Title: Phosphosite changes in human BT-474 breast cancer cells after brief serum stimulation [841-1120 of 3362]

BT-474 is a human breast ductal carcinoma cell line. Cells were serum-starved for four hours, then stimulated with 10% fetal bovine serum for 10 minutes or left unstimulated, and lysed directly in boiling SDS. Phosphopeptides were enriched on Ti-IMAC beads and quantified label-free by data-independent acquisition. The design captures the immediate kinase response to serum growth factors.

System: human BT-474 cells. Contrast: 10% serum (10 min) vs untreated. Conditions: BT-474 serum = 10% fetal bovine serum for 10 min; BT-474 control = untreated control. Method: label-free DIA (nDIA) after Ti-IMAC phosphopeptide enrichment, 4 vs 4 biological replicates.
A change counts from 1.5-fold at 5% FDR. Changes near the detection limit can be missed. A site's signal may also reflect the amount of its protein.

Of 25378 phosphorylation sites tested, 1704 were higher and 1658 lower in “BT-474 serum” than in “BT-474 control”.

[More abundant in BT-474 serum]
ARFGEF3 S1888 Brefeldin A-inhibited guanine nucleotide-exchange protein 3 [Q5TH69]: 7.6-fold, 4/4 agree
STAU1 Y305 Double-stranded RNA-binding protein Staufen homolog 1 [O95793]: 7.5-fold, 4/4 agree
ARHGEF18 T1345 Rho guanine nucleotide exchange factor 18 [Q6ZSZ5]: 7.5-fold, 4/4 agree
PHC3 S678 Polyhomeotic-like protein 3 [Q8NDX5]: 7.5-fold, 4/4 agree
RHBDF2 S328 Inactive rhomboid protein 2 [Q6PJF5]: 7.5-fold, 4/4 agree
TPR T2116 Nucleoprotein TPR [P12270]: 7.4-fold, 4/4 agree
THOC5 T328 THO complex subunit 5 [Q13769]: 7.4-fold, 4/4 agree
ARHGEF5 T794 Rho guanine nucleotide exchange factor 5 [Q12774]: 7.4-fold, 4/4 agree
RHBDF2 S325 Inactive rhomboid protein 2 [Q6PJF5]: 7.3-fold, 4/4 agree
CASP2 S157 Caspase-2 [P42575]: 7.3-fold, 4/4 agree
RAB11A S192 Ras-related protein Rab-11A [P62491]: 7.2-fold, 4/4 agree
PPP1R26 S1161 Protein phosphatase 1 regulatory subunit 26 [Q5T8A7]: 7.2-fold, 4/4 agree
ACBD5 S262 Acyl-CoA-binding domain-containing protein 5 [Q5T8D3]: 7.2-fold, 4/4 agree
NCKAP5L T1282 Nck-associated protein 5-like [Q9HCH0]: 7.1-fold, 4/4 agree
EPB41L5 S418 Band 4.1-like protein 5 [Q9HCM4]: 7.1-fold, 4/4 agree
CCAR1 T1008 Cell division cycle and apoptosis regulator protein 1 [Q8IX12]: 7.1-fold, 4/4 agree
EIF3B S372 Eukaryotic translation initiation factor 3 subunit B [P55884]: 7.1-fold, 4/4 agree
ZNF106 S452 Zinc finger protein 106 [Q9H2Y7]: 7.1-fold, 4/4 agree
SENP7 S11 Sentrin-specific protease 7 [Q9BQF6]: 7-fold, 4/4 agree
TANK S257 TRAF family member-associated NF-kappa-B activator [Q92844]: 7-fold, 4/4 agree
PATJ T858 InaD-like protein [Q8NI35]: 7-fold, 4/4 agree
ZC3H14 S343 Zinc finger CCCH domain-containing protein 14 [Q6PJT7]: 7-fold, 4/4 agree
RANBP2 S1656 E3 SUMO-protein ligase RanBP2 [P49792]: 6.9-fold, 4/4 agree
PAPOLG S684 Poly(A) polymerase gamma [Q9BWT3]: 6.9-fold, 4/4 agree
RTN4 S993 Reticulon-4 [Q9NQC3]: 6.9-fold, 4/4 agree
ZMYND8 S460 MYND-type zinc finger-containing chromatin reader ZMYND8 [Q9ULU4]: 6.8-fold, 4/4 agree
CDK12 S400 Cyclin-dependent kinase 12 [Q9NYV4]: 6.8-fold, 4/4 agree
WBP11 S600 WW domain-binding protein 11 [Q9Y2W2]: 6.7-fold, 4/4 agree
NCOA3 S1033 Nuclear receptor coactivator 3 [Q9Y6Q9]: 6.7-fold, 4/4 agree
BOD1L1 S2128 Biorientation of chromosomes in cell division protein 1-like 1 [Q8NFC6]: 6.7-fold, 4/4 agree
SETD1A T1106 Histone-lysine N-methyltransferase SETD1A [O15047]: 6.6-fold, 4/4 agree
MAN1A1 S12 Mannosyl-oligosaccharide 1,2-alpha-mannosidase IA [P33908]: 6.6-fold, 4/4 agree
ARID3B Y338 AT-rich interactive domain-containing protein 3B [Q8IVW6]: 6.5-fold, 4/4 agree
NUP153 S614 Nuclear pore complex protein Nup153 [P49790]: 6.4-fold, 4/4 agree
NOP2 S58 28S rRNA (cytosine(4447)-C(5))-methyltransferase [P46087]: 6.4-fold, 4/4 agree
SUPT6H T835 Transcription elongation factor SPT6 [Q7KZ85]: 6.4-fold, 4/4 agree
UBR5 S169 E3 ubiquitin-protein ligase UBR5 [O95071]: 6.4-fold, 4/4 agree
KAT6A S941 Histone acetyltransferase KAT6A [Q92794]: 6.4-fold, 4/4 agree
FASN S831 Fatty acid synthase [P49327]: 6.3-fold, 4/4 agree
STOX2 S886 Storkhead-box protein 2 [Q9P2F5]: 6.2-fold, 4/4 agree
HECTD1 S1345 E3 ubiquitin-protein ligase HECTD1 [Q9ULT8]: 6.2-fold, 4/4 agree
PCF11 S645 Pre-mRNA cleavage complex 2 protein Pcf11 [O94913]: 6.2-fold, 4/4 agree
RPS6KA6 T368 Ribosomal protein S6 kinase alpha-6 [Q9UK32]: 6.2-fold, 4/4 agree
DGCR2 S381 Integral membrane protein DGCR2/IDD [P98153]: 6.2-fold, 4/4 agree
OCLN S8 Occludin [Q16625]: 6.1-fold, 4/4 agree
ATXN1L S62 Ataxin-1-like [P0C7T5]: 6.1-fold, 4/4 agree
SYNE2 S6459 Nesprin-2 [Q8WXH0]: 6.1-fold, 4/4 agree
PDLIM4 S135 PDZ and LIM domain protein 4 [P50479]: 6.1-fold, 4/4 agree
CABIN1 T2154 Calcineurin-binding protein cabin-1 [Q9Y6J0]: 6.1-fold, 4/4 agree
UBE4B S31 Ubiquitin conjugation factor E4 B [O95155]: 6.1-fold, 4/4 agree
SYMPK S494 Symplekin [Q92797]: 6-fold, 4/4 agree
RPS6KA4 S343 Ribosomal protein S6 kinase alpha-4 [O75676]: 6-fold, 4/4 agree
WDR33 T1166 pre-mRNA 3' end processing protein WDR33 [Q9C0J8]: 6-fold, 4/4 agree
ZC3HC1 S354 Zinc finger C3HC-type protein 1 [Q86WB0]: 6-fold, 4/4 agree
RGL2 T562 Ral guanine nucleotide dissociation stimulator-like 2 [O15211]: 5.9-fold, 4/4 agree
FASN T827 Fatty acid synthase [P49327]: 5.9-fold, 4/4 agree
ERBB2 S703 Receptor tyrosine-protein kinase erbB-2 [P04626]: 5.9-fold, 4/4 agree
BCAS1 T153 Breast carcinoma-amplified sequence 1 [O75363]: 5.9-fold, 4/4 agree
ATP6V1H S367 V-type proton ATPase subunit H [Q9UI12]: 5.9-fold, 4/4 agree
FRS2 S354 Fibroblast growth factor receptor substrate 2 [Q8WU20]: 5.9-fold, 4/4 agree
HLF T58 Hepatic leukemia factor [Q16534]: 5.9-fold, 4/4 agree
REPS1 T481 RalBP1-associated Eps domain-containing protein 1 [Q96D71]: 5.9-fold, 4/4 agree
LRRFIP1 S766 Leucine-rich repeat flightless-interacting protein 1 [Q32MZ4]: 5.9-fold, 4/4 agree
RBBP8 S593 DNA endonuclease RBBP8 [Q99708]: 5.9-fold, 4/4 agree
DOCK5 S1756 Dedicator of cytokinesis protein 5 [Q9H7D0]: 5.8-fold, 4/4 agree
STAC2 S234 SH3 and cysteine-rich domain-containing protein 2 [Q6ZMT1]: 5.8-fold, 4/4 agree
RELB S573 Transcription factor RelB [Q01201]: 5.8-fold, 4/4 agree
ARFIP1 T361 Arfaptin-1 [P53367]: 5.8-fold, 4/4 agree
SAMD11 S418 Sterile alpha motif domain-containing protein 11 [Q96NU1]: 5.8-fold, 4/4 agree
PALLD S893 Palladin [Q8WX93]: 5.8-fold, 4/4 agree
CAMSAP3 T458 Calmodulin-regulated spectrin-associated protein 3 [Q9P1Y5]: 5.8-fold, 4/4 agree
DMTN S105 Dematin [Q08495]: 5.7-fold, 4/4 agree
WIZ S1309 Protein Wiz [O95785]: 5.7-fold, 4/4 agree
RABGAP1 T137 Rab GTPase-activating protein 1 [Q9Y3P9]: 5.7-fold, 4/4 agree
CTDSPL2 S9 CTD small phosphatase-like protein 2 [Q05D32]: 5.7-fold, 4/4 agree
KRT8 S251 Keratin, type II cytoskeletal 8 [P05787]: 5.7-fold, 4/4 agree
DENND11 Y213 DENN domain-containing protein 11 [A4D1U4]: 5.6-fold, 4/4 agree
RNF10 S128 E3 ubiquitin-protein ligase RNF10 [Q8N5U6]: 5.6-fold, 4/4 agree
NIFK S247 MKI67 FHA domain-interacting nucleolar phosphoprotein [Q9BYG3]: 5.6-fold, 4/4 agree
PYGO2 S48 Pygopus homolog 2 [Q9BRQ0]: 5.6-fold, 4/4 agree
NBR1 S833 Next to BRCA1 gene 1 protein [Q14596]: 5.6-fold, 4/4 agree
VEZF1 S518 Vascular endothelial zinc finger 1 [Q14119]: 5.6-fold, 4/4 agree
BLTP3A T282 Bridge-like lipid transfer protein family member 3A [Q6BDS2]: 5.6-fold, 4/4 agree
NCOR1 S2335 Nuclear receptor corepressor 1 [O75376]: 5.6-fold, 4/4 agree
GATAD2B S338 Transcriptional repressor p66-beta [Q8WXI9]: 5.6-fold, 4/4 agree
RPS6KC1 S560 Ribosomal protein S6 kinase delta-1 [Q96S38]: 5.5-fold, 4/4 agree
KDM3B S1253 Lysine-specific demethylase 3B [Q7LBC6]: 5.5-fold, 4/4 agree
VASP T335 Vasodilator-stimulated phosphoprotein [P50552]: 5.5-fold, 4/4 agree
ZFC3H1 S352 Zinc finger C3H1 domain-containing protein [O60293]: 5.5-fold, 4/4 agree
PRDX6 T177 Peroxiredoxin-6 [P30041]: 5.5-fold, 4/4 agree
RAPH1 T805 Ras-associated and pleckstrin homology domains-containing protein 1 [Q70E73]: 5.5-fold, 4/4 agree
ARHGEF40 S997 Rho guanine nucleotide exchange factor 40 [Q8TER5]: 5.4-fold, 4/4 agree
RTEL1 S882 Regulator of telomere elongation helicase 1 [Q9NZ71]: 5.4-fold, 4/4 agree
PHLDB2 S468 Pleckstrin homology-like domain family B member 2 [Q86SQ0]: 5.4-fold, 4/4 agree
MKI67 S3041 Proliferation marker protein Ki-67 [P46013]: 5.3-fold, 4/4 agree
TLN2 S460 Talin-2 [Q9Y4G6]: 5.3-fold, 4/4 agree
CDC42EP1 S65 Cdc42 effector protein 1 [Q00587]: 5.3-fold, 4/4 agree
GRWD1 T10 Glutamate-rich WD repeat-containing protein 1 [Q9BQ67]: 5.3-fold, 4/4 agree
MAVS T398 Mitochondrial antiviral-signaling protein [Q7Z434]: 5.3-fold, 4/4 agree
NAB2 S162 NGFI-A-binding protein 2 [Q15742]: 5.3-fold, 4/4 agree
GRIP1 S996 Glutamate receptor-interacting protein 1 [Q9Y3R0]: 5.3-fold, 4/4 agree
ARHGAP35 S589 Rho GTPase-activating protein 35 [Q9NRY4]: 5.2-fold, 4/4 agree
MRTFA S6 Myocardin-related transcription factor A [Q969V6]: 5.2-fold, 4/4 agree
HR S833 Lysine-specific demethylase hairless [O43593]: 5.2-fold, 4/4 agree
NCOA2 S474 Nuclear receptor coactivator 2 [Q15596]: 5.2-fold, 4/4 agree
KAZN S352 Kazrin [Q674X7]: 5.2-fold, 4/4 agree
MYBL2 S585 Myb-related protein B [P10244]: 5.2-fold, 4/4 agree
ZMIZ2 S395 Zinc finger MIZ domain-containing protein 2 [Q8NF64]: 5.2-fold, 4/4 agree
USP35 S982 Ubiquitin carboxyl-terminal hydrolase 35 [Q9P2H5]: 5.2-fold, 4/4 agree
CRYBG1 S424 Beta/gamma crystallin domain-containing protein 1 [Q9Y4K1]: 5.2-fold, 4/4 agree
GEMIN5 S854 Gem-associated protein 5 [Q8TEQ6]: 5.2-fold, 4/4 agree
SHROOM3 S540 Protein Shroom3 [Q8TF72]: 5.2-fold, 4/4 agree
PALLD S763 Palladin [Q8WX93]: 5.2-fold, 4/4 agree
PHACTR4 S147 Phosphatase and actin regulator 4 [Q8IZ21]: 5.2-fold, 4/4 agree
SHANK3 S1240 SH3 and multiple ankyrin repeat domains protein 3 [Q9BYB0]: 5.2-fold, 4/4 agree
KDM3B S779 Lysine-specific demethylase 3B [Q7LBC6]: 5.2-fold, 4/4 agree
INO80B S9 INO80 complex subunit B [Q9C086]: 5.2-fold, 4/4 agree
NECTIN2 Y406 Nectin-2 [Q92692]: 5.2-fold, 4/4 agree
TENT4B S484 Terminal nucleotidyltransferase 4B [Q8NDF8]: 5.1-fold, 4/4 agree
DENND1A S520 DENN domain-containing protein 1A [Q8TEH3]: 5.1-fold, 4/4 agree
TNFRSF21 S541 Tumor necrosis factor receptor superfamily member 21 [O75509]: 5.1-fold, 4/4 agree
PPP1R3F S695 Protein phosphatase 1 regulatory subunit 3F [Q6ZSY5]: 5.1-fold, 4/4 agree
CNST S436 Consortin [Q6PJW8]: 5.1-fold, 4/4 agree
SFXN1 T227 Sideroflexin-1 [Q9H9B4]: 5.1-fold, 4/4 agree
SETD1B T1558 Histone-lysine N-methyltransferase SETD1B [Q9UPS6]: 5.1-fold, 4/4 agree
ZC3H11A S761 Zinc finger CCCH domain-containing protein 11A [O75152]: 5.1-fold, 4/4 agree
SLC20A2 S324 Sodium-dependent phosphate transporter 2 [Q08357]: 5.1-fold, 4/4 agree
KDM2B Y490 Lysine-specific demethylase 2B [Q8NHM5]: 5-fold, 4/4 agree
CDAN1 S277 Codanin-1 [Q8IWY9]: 5-fold, 4/4 agree
CDC27 S364 Cell division cycle protein 27 homolog [P30260]: 5-fold, 4/4 agree
ACIN1 S863 Apoptotic chromatin condensation inducer in the nucleus [Q9UKV3]: 5-fold, 4/4 agree
RGS12 S1304 Regulator of G-protein signaling 12 [O14924]: 5-fold, 4/4 agree
HSPB1 S65 Heat shock protein beta-1 [P04792]: 5-fold, 4/4 agree
WIZ S1475 Protein Wiz [O95785]: 5-fold, 4/4 agree
BRAF T753 Serine/threonine-protein kinase B-raf [P15056]: 5-fold, 4/4 agree
TMEM131L S1122 Transmembrane protein 131-like [A2VDJ0]: 5-fold, 4/4 agree
TAF4 T47 Transcription initiation factor TFIID subunit 4 [O00268]: 5-fold, 4/4 agree
CDC42EP3 S27 Cdc42 effector protein 3 [Q9UKI2]: 4.9-fold, 4/4 agree
MAPK8 T188 Mitogen-activated protein kinase 8 [P45983]: 4.9-fold, 4/4 agree
LIN9 S65 Protein lin-9 homolog [Q5TKA1]: 4.9-fold, 4/4 agree

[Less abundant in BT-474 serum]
ABI1 S222 Abl interactor 1 [Q8IZP0]: 6.4-fold, 4/4 agree
EGFR S1204 Epidermal growth factor receptor [P00533]: 6.4-fold, 4/4 agree
PRRT4 S533 Proline-rich transmembrane protein 4 [C9JH25]: 6.4-fold, 4/4 agree
METTL14 S27 N(6)-adenosine-methyltransferase non-catalytic subunit METTL14 [Q9HCE5]: 6.4-fold, 4/4 agree
ELFN2 S644 Protein phosphatase 1 regulatory subunit 29 [Q5R3F8]: 6.3-fold, 4/4 agree
NRK S424 Nik-related protein kinase [Q7Z2Y5]: 6.3-fold, 4/4 agree
LRRFIP1 S120 Leucine-rich repeat flightless-interacting protein 1 [Q32MZ4]: 6.3-fold, 4/4 agree
FRMD8 T419 FERM domain-containing protein 8 [Q9BZ67]: 6.3-fold, 4/4 agree
HIVEP1 S670 Zinc finger protein 40 [P15822]: 6.3-fold, 4/4 agree
RAB11FIP1 S660 Rab11 family-interacting protein 1 [Q6WKZ4]: 6.3-fold, 4/4 agree
TFAP2A S119 Transcription factor AP-2-alpha [P05549]: 6.3-fold, 4/4 agree
SCYL2 S622 SCY1-like protein 2 [Q6P3W7]: 6.2-fold, 4/4 agree
SOS2 S1132 Son of sevenless homolog 2 [Q07890]: 6.2-fold, 4/4 agree
AHNAK T635 Neuroblast differentiation-associated protein AHNAK [Q09666]: 6.2-fold, 4/4 agree
ARHGAP32 S2016 Rho GTPase-activating protein 32 [A7KAX9]: 6.2-fold, 4/4 agree
CUX1 S1237 Homeobox protein cut-like 1 [P39880]: 6.2-fold, 4/4 agree
CBL Y674 E3 ubiquitin-protein ligase CBL [P22681]: 6.2-fold, 4/4 agree
ZNF16 S131 Zinc finger protein 16 [P17020]: 6.2-fold, 4/4 agree
MTMR3 S909 Phosphatidylinositol-3,5-bisphosphate 3-phosphatase MTMR3 [Q13615]: 6.2-fold, 4/4 agree
HIVEP1 S1141 Zinc finger protein 40 [P15822]: 6.1-fold, 4/4 agree
PLEKHN1 T383 Pleckstrin homology domain-containing family N member 1 [Q494U1]: 6.1-fold, 4/4 agree
HNRNPL S589 Heterogeneous nuclear ribonucleoprotein L [P14866]: 6-fold, 4/4 agree
CC2D1A S292 Coiled-coil and C2 domain-containing protein 1A [Q6P1N0]: 6-fold, 4/4 agree
CDC25B S321 M-phase inducer phosphatase 2 [P30305]: 6-fold, 4/4 agree
ASNSD1 S636 Asparagine synthetase domain-containing protein 1 [Q9NWL6]: 6-fold, 4/4 agree
HDAC4 S58 Histone deacetylase 4 [P56524]: 6-fold, 4/4 agree
EXPH5 S1349 Exophilin-5 [Q8NEV8]: 6-fold, 4/4 agree
CEP72 S346 Centrosomal protein of 72 kDa [Q9P209]: 6-fold, 4/4 agree
HSPBP1 S57 Hsp70-binding protein 1 [Q9NZL4]: 5.9-fold, 4/4 agree
MTMR1 S43 Phosphatidylinositol-3-phosphate phosphatase MTMR1 [Q13613]: 5.9-fold, 4/4 agree
ARHGAP32 S1873 Rho GTPase-activating protein 32 [A7KAX9]: 5.9-fold, 4/4 agree
SRRM2 S1694 Serine/arginine repetitive matrix protein 2 [Q9UQ35]: 5.9-fold, 4/4 agree
CCNB1 S53 G2/mitotic-specific cyclin-B1 [P14635]: 5.9-fold, 4/4 agree
PKP2 S286 Plakophilin-2 [Q99959]: 5.9-fold, 4/4 agree
MKI67 S3042 Proliferation marker protein Ki-67 [P46013]: 5.9-fold, 4/4 agree
CARMIL2 S1246 Capping protein, Arp2/3 and myosin-I linker protein 2 [Q6F5E8]: 5.9-fold, 4/4 agree
HIVEP1 S1117 Zinc finger protein 40 [P15822]: 5.8-fold, 4/4 agree
NUP42 S82 Nucleoporin NUP42 [O15504]: 5.8-fold, 4/4 agree
UBN2 S1036 Ubinuclein-2 [Q6ZU65]: 5.8-fold, 4/4 agree
CABLES1 S73 CDK5 and ABL1 enzyme substrate 1 [Q8TDN4]: 5.8-fold, 4/4 agree
GPR39 S396 G-protein coupled receptor 39 [O43194]: 5.8-fold, 4/4 agree
ZNF358 S146 Zinc finger protein 358 [Q9NW07]: 5.8-fold, 4/4 agree
EIF4B S207 Eukaryotic translation initiation factor 4B [P23588]: 5.8-fold, 4/4 agree
GAB1 S253 GRB2-associated-binding protein 1 [Q13480]: 5.7-fold, 4/4 agree
CORO7 S465 Coronin-7 [P57737]: 5.7-fold, 4/4 agree
TNS1 S746 Tensin-1 [Q9HBL0]: 5.7-fold, 4/4 agree
PPFIA3 S683 Liprin-alpha-3 [O75145]: 5.7-fold, 4/4 agree
RIBC2 S105 RIB43A-like with coiled-coils protein 2 [Q9H4K1]: 5.7-fold, 4/4 agree
E2F1 S307 Transcription factor E2F1 [Q01094]: 5.7-fold, 4/4 agree
BCL9 S107 B-cell CLL/lymphoma 9 protein [O00512]: 5.7-fold, 4/4 agree
CHMP4C T80 Charged multivesicular body protein 4c [Q96CF2]: 5.7-fold, 4/4 agree
SRCIN1 T122 SRC kinase signaling inhibitor 1 [Q9C0H9]: 5.7-fold, 4/4 agree
DNAJC14 S28 DnaJ homolog subfamily C member 14 [Q6Y2X3]: 5.6-fold, 4/4 agree
HIVEP1 T79 Zinc finger protein 40 [P15822]: 5.6-fold, 4/4 agree
SIPA1L1 S1170 Signal-induced proliferation-associated 1-like protein 1 [O43166]: 5.6-fold, 4/4 agree
TSC1 S642 Hamartin [Q92574]: 5.6-fold, 4/4 agree
PRDM2 S743 PR domain zinc finger protein 2 [Q13029]: 5.6-fold, 4/4 agree
FAM83B S780 Protein FAM83B [Q5T0W9]: 5.6-fold, 4/4 agree
BRF1 S547 Transcription factor IIIB 90 kDa subunit [Q92994]: 5.5-fold, 4/4 agree
PDE11A S163 Dual 3',5'-cyclic-AMP and -GMP phosphodiesterase 11A [Q9HCR9]: 5.5-fold, 4/4 agree
HUWE1 T3152 E3 ubiquitin-protein ligase HUWE1 [Q7Z6Z7]: 5.4-fold, 4/4 agree
FAM219A S47 Protein FAM219A [Q8IW50]: 5.4-fold, 4/4 agree
NPEPPS S811 Puromycin-sensitive aminopeptidase [P55786]: 5.4-fold, 4/4 agree
UBAP2 S289 Ubiquitin-associated protein 2 [Q5T6F2]: 5.4-fold, 4/4 agree
VCL S816 Vinculin [P18206]: 5.4-fold, 4/4 agree
IRF3 S175 Interferon regulatory factor 3 [Q14653]: 5.4-fold, 4/4 agree
PDCD4 S323 Programmed cell death protein 4 [Q53EL6]: 5.4-fold, 4/4 agree
BUB1 S667 Mitotic checkpoint serine/threonine-protein kinase BUB1 [O43683]: 5.3-fold, 4/4 agree
ARHGAP5 S1176 Rho GTPase-activating protein 5 [Q13017]: 5.3-fold, 4/4 agree
ATP11C S1116 Phospholipid-transporting ATPase IG [Q8NB49]: 5.3-fold, 4/4 agree
ATXN2 Y263 Ataxin-2 [Q99700]: 5.3-fold, 4/4 agree
CIRBP S138 Cold-inducible RNA-binding protein [Q14011]: 5.3-fold, 4/4 agree
CNOT4 S71 CCR4-NOT transcription complex subunit 4 [O95628]: 5.3-fold, 4/4 agree
CEP170 S1407 Centrosomal protein of 170 kDa [Q5SW79]: 5.3-fold, 4/4 agree
SHANK2 S1310 SH3 and multiple ankyrin repeat domains protein 2 [Q9UPX8]: 5.3-fold, 4/4 agree
RTEL1 S303 Regulator of telomere elongation helicase 1 [Q9NZ71]: 5.3-fold, 4/4 agree
NET1 S122 Neuroepithelial cell-transforming gene 1 protein [Q7Z628]: 5.3-fold, 4/4 agree
AHNAK S4425 Neuroblast differentiation-associated protein AHNAK [Q09666]: 5.2-fold, 4/4 agree
TAOK2 S656 Serine/threonine-protein kinase TAO2 [Q9UL54]: 5.2-fold, 4/4 agree
CASKIN2 Y384 Caskin-2 [Q8WXE0]: 5.2-fold, 4/4 agree
MAP4K2 S8 Mitogen-activated protein kinase kinase kinase kinase 2 [Q12851]: 5.2-fold, 4/4 agree
NHS S571 Actin remodeling regulator NHS [Q6T4R5]: 5.2-fold, 4/4 agree
MAST2 S1364 Microtubule-associated serine/threonine-protein kinase 2 [Q6P0Q8]: 5.2-fold, 4/4 agree
DCDC2 S300 Doublecortin domain-containing protein 2 [Q9UHG0]: 5.2-fold, 4/4 agree
CBARP S507 Voltage-dependent calcium channel beta subunit-associated regulatory protein [Q8N350]: 5.2-fold, 4/4 agree
CREBBP S2425 CREB-binding protein [Q92793]: 5.1-fold, 4/4 agree
EPB41L1 S510 Band 4.1-like protein 1 [Q9H4G0]: 5.1-fold, 4/4 agree
CHAMP1 S468 Chromosome alignment-maintaining phosphoprotein 1 [Q96JM3]: 5.1-fold, 4/4 agree
SLCO4A1 S43 Solute carrier organic anion transporter family member 4A1 [Q96BD0]: 5.1-fold, 4/4 agree
TNS1 S1411 Tensin-1 [Q9HBL0]: 5.1-fold, 4/4 agree
ARHGEF18 T1148 Rho guanine nucleotide exchange factor 18 [Q6ZSZ5]: 5.1-fold, 4/4 agree
AHNAK S2454 Neuroblast differentiation-associated protein AHNAK [Q09666]: 5.1-fold, 4/4 agree
FOXO3 S299 Forkhead box protein O3 [O43524]: 5.1-fold, 4/4 agree
NIN S272 Ninein [Q8N4C6]: 5.1-fold, 4/4 agree
KRBA1 T180 Protein KRBA1 [A5PL33]: 5.1-fold, 4/4 agree
BLTP3B S962 Bridge-like lipid transfer protein family member 3B [A0JNW5]: 5.1-fold, 4/4 agree
CHAF1A T316 Chromatin assembly factor 1 subunit A [Q13111]: 5.1-fold, 4/4 agree
ZDHHC5 S395 Palmitoyltransferase ZDHHC5 [Q9C0B5]: 5-fold, 4/4 agree
PLEKHA5 Y353 Pleckstrin homology domain-containing family A member 5 [Q9HAU0]: 5-fold, 4/4 agree
ARHGAP29 S21 Rho GTPase-activating protein 29 [Q52LW3]: 5-fold, 4/4 agree
PPFIBP2 S324 Liprin-beta-2 [Q8ND30]: 5-fold, 4/4 agree
LRFN2 S662 Leucine-rich repeat and fibronectin type-III domain-containing protein 2 [Q9ULH4]: 5-fold, 4/4 agree
FAT1 S4353 Protocadherin Fat 1 [Q14517]: 5-fold, 4/4 agree
PIP5K1A S486 Phosphatidylinositol 4-phosphate 5-kinase type-1 alpha [Q99755]: 5-fold, 4/4 agree
SPHK2 S399 Sphingosine kinase 2 [Q9NRA0]: 4.9-fold, 4/4 agree
SHANK3 S1585 SH3 and multiple ankyrin repeat domains protein 3 [Q9BYB0]: 4.9-fold, 4/4 agree
LIMA1 S13 LIM domain and actin-binding protein 1 [Q9UHB6]: 4.9-fold, 4/4 agree
MTMR14 S415 Phosphatidylinositol-3,5-bisphosphate 3-phosphatase MTMR14 [Q8NCE2]: 4.9-fold, 4/4 agree
RAPGEF2 S1116 Rap guanine nucleotide exchange factor 2 [Q9Y4G8]: 4.9-fold, 4/4 agree
CAMK2B T311 Calcium/calmodulin-dependent protein kinase type II subunit beta [Q13554]: 4.9-fold, 4/4 agree
PDS5B S1140 Sister chromatid cohesion protein PDS5 homolog B [Q9NTI5]: 4.9-fold, 4/4 agree
KPNA1 S18 Importin subunit alpha-5 [P52294]: 4.9-fold, 4/4 agree
GPR161 S517 G-protein coupled receptor 161 [Q8N6U8]: 4.9-fold, 4/4 agree
CREBBP S1019 CREB-binding protein [Q92793]: 4.9-fold, 4/4 agree
TDRD3 S345 Tudor domain-containing protein 3 [Q9H7E2]: 4.9-fold, 4/4 agree
MBD1 S37 Methyl-CpG-binding domain protein 1 [Q9UIS9]: 4.8-fold, 4/4 agree
MAST2 S1660 Microtubule-associated serine/threonine-protein kinase 2 [Q6P0Q8]: 4.8-fold, 4/4 agree
DTNB S594 Dystrobrevin beta [O60941]: 4.8-fold, 4/4 agree
SOS1 S1265 Son of sevenless homolog 1 [Q07889]: 4.8-fold, 4/4 agree
GMNN S36 Geminin [O75496]: 4.8-fold, 4/4 agree
PDE11A S162 Dual 3',5'-cyclic-AMP and -GMP phosphodiesterase 11A [Q9HCR9]: 4.8-fold, 4/4 agree
ARHGAP12 T639 Rho GTPase-activating protein 12 [Q8IWW6]: 4.8-fold, 4/4 agree
TTF1 S240 Transcription termination factor 1 [Q15361]: 4.8-fold, 4/4 agree
GTF3C1 T1881 General transcription factor 3C polypeptide 1 [Q12789]: 4.8-fold, 4/4 agree
TPRN S202 Taperin [Q4KMQ1]: 4.8-fold, 4/4 agree
KIF24 S1275 Kinesin-like protein KIF24 [Q5T7B8]: 4.8-fold, 4/4 agree
HIVEP2 S771 Transcription factor HIVEP2 [P31629]: 4.8-fold, 4/4 agree
EIF4H S150 Eukaryotic translation initiation factor 4H [Q15056]: 4.7-fold, 4/4 agree
SIPA1L3 Y1316 Signal-induced proliferation-associated 1-like protein 3 [O60292]: 4.7-fold, 4/4 agree
CRACDL S951 CRACD-like protein [Q6NV74]: 4.7-fold, 4/4 agree
ZBTB41 S486 Zinc finger and BTB domain-containing protein 41 [Q5SVQ8]: 4.7-fold, 4/4 agree
ANKRD50 S1352 Ankyrin repeat domain-containing protein 50 [Q9ULJ7]: 4.7-fold, 4/4 agree
COBL S1171 Protein cordon-bleu [O75128]: 4.7-fold, 4/4 agree
TMEM51 S192 Transmembrane protein 51 [Q9NW97]: 4.7-fold, 4/4 agree
GRAMD1C S241 Protein Aster-C [Q8IYS0]: 4.7-fold, 4/4 agree
CCNY S21 Cyclin-Y [Q8ND76]: 4.7-fold, 4/4 agree
FAM83G S616 Protein FAM83G [A6ND36]: 4.7-fold, 4/4 agree
TANC2 S1722 Protein TANC2 [Q9HCD6]: 4.7-fold, 4/4 agree
POM121C S190 Nuclear envelope pore membrane protein POM 121C [A8CG34]: 4.6-fold, 4/4 agree
ITGB1BP1 S25 Integrin beta-1-binding protein 1 [O14713]: 4.6-fold, 4/4 agree